Title: Mitochondrial pyruvate carrier (MPC1L), Gallus gallus

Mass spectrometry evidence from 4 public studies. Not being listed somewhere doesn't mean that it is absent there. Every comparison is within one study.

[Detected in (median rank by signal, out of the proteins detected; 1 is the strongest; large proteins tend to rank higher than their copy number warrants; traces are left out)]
- liver: no. 470 of 5300 (1 study)
- brain: no. 3000 of 6300 (1 study)

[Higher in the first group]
- day 6 vs day 1 of chondrogenic culture [chondrogenic micromass cultures from chicken embryonic limb bud chondroprogenitor cells]: 1.8x (n=3)

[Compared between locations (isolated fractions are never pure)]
- migrasomes (trypsin) vs cell body [Gallus gallus embryo cells]: 2.2x higher (n=2)